PC 17:0_16:2

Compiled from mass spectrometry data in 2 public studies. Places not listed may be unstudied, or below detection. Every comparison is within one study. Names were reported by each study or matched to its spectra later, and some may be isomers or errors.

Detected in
- liver (Mus musculus)	1 study
- blood plasma (Mus musculus)	1 study

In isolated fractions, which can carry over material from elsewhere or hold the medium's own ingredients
- skeletal muscle, mitochondria (Mus musculus)	1 study